## Prohibitin-6, mitochondrial (PHB6) in Arabidopsis thaliana

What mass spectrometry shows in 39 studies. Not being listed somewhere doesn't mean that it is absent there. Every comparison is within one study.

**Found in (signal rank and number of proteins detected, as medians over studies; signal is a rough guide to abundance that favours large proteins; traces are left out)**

  cell suspension culture [rank 420 of 4800 (1 study)]
  cultured cells [rank 1000 of 3500 (3 studies, 860 to 1100)]
  leaf [rank 1100 of 3200 (3 studies, 660 to 2800)]
  seed [rank 1700 of 7800 (1 study)]
  root [rank 1700 of 5700 (6 studies, 1400 to 2100)]
  leaf epidermis (Arabidopsis thaliana with Fusarium graminearum) [rank 1500 of 3600 (1 study)]
  shoot [rank 1900 of 6000 (3 studies, 1300 to 2300)]
  dry seed [rank 1300 of 2800 (1 study)]
  leaf epidermis [rank 1600 of 3700 (1 study)]
  seedling [rank 1800 of 3900 (14 studies, middle half 1400 to 2300)]
  seedling (Arabidopsis thaliana with Actinacidiphila cocklensis) [rank 1400 of 2400 (1 study)]
  seedling (Arabidopsis thaliana with Actinacidiphila bryophytorum) [rank 1400 of 2400 (1 study)]
  whole plant [rank 2300 of 4600 (5 studies, 890 to 3400)]

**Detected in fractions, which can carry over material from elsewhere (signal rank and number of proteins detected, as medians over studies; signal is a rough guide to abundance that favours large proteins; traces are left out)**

  root, plasma membrane [rank 350 of 4800 (1 study)]
  inflorescence, nuclei-enriched extract [rank 420 of 3200 (1 study)]
  chloroplasts [rank 840 of 3700 (1 study)]
  seed, polysomes [rank 1800 of 6400 (1 study)]

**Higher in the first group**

  iron deficiency vs control [rosette leaves of hydroponically grown Arabidopsis thaliana Col-0 plants]: 1.6x (n=4)
  simultaneous copper and iron deficiency vs control [rosette leaves of hydroponically grown Arabidopsis thaliana Col-0 plants]: 1.6x (n=4)

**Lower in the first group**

  carbon starvation vs control with carbon, in atg8 nine-gene mutant [Arabidopsis thaliana plants]: 1.5x (n=4)
  nitrogen starvation vs control with nitrogen, in atg8 nine-gene mutant [Arabidopsis thaliana plants]: 1.6x (n=4)